Caenorhabditis elegans ule-5 (Uterine Lumin Expressed/locailized)

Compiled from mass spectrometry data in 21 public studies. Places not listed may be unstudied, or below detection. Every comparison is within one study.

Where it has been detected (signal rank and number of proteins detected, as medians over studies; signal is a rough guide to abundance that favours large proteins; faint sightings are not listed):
whole organism | no. 250 of 4500 (5 studies, 150 to 1100)
whole worm | no. 260 of 1400 (1 study)
germline | no. 200 of 720 (1 study)
whole body | no. 850 of 4900 (4 studies, 630 to 1100)
whole animal | no. 1000 of 4700 (4 studies, 640 to 1400)
young adult | no. 1800 of 5400 (1 study)
adult worm | no. 1300 of 2100 (1 study)

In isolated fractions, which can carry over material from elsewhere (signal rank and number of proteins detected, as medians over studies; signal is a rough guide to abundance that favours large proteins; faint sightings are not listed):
whole animal, insoluble fraction | no. 450 of 3900 (1 study)
whole animal, polysomes | no. 660 of 2900 (1 study)

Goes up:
adult day 10 vs adult day 1, in single whole adult Caenorhabditis elegans worms: 43-fold (n=10)
adult day 5 vs adult day 1, in single whole adult Caenorhabditis elegans worms: 14-fold (n=11)
adult day 10 vs adult day 5, in single whole adult Caenorhabditis elegans worms: 3-fold (n=10)
day 6 vs day 0, wild type, in insoluble protein aggregates from Caenorhabditis elegans: 12-fold (n=3)
day 15 vs day 1 of adulthood, wild type, in whole adult C. elegans worms: 11-fold (n=4)
ptl-1(ok621) knockout vs wild type, in whole adult Caenorhabditis elegans worms at day 2: 1.9-fold (n=3)
rpn-6 RNAi vs empty vector RNAi, in whole day 5 adult Caenorhabditis elegans worms: quantified only in rpn-6 RNAi (n=3)

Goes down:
added Sip1 vs no added chaperone, in insoluble fraction of lysate from non-synchronized hsp-17 deletion Caenorhabditis elegans heated at 37 °C: 3.2-fold (n=4)
day 5 vs day 1 of adulthood, wild type, in whole adult C. elegans worms: 1.9-fold (n=4)
daf-2(e1370) vs wild type, both at day 15 of adulthood, in whole adult C. elegans worms: 6.3-fold (n=4)
vhl-1(ok161) mutant vs wild type, in young adult Caenorhabditis elegans worms: 1.9-fold (n=3)
200 µg/mL silica nanoparticles vs water mock control, in whole 4-day-old adult Caenorhabditis elegans EG1285 unc-47p::GFP GABAergic reporter worms: 1.7-fold (n=6)

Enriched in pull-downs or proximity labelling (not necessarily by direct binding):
mCherry::DRSH-1 pull-down vs wild-type control pull-down, in anti-RFP pull-downs from gravid adult Caenorhabditis elegans: 2.6-fold (n=4)

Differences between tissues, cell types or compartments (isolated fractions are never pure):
gonad vs intestine, tissue pooled from five worms, in Caenorhabditis elegans: 3.3-fold higher (n=4)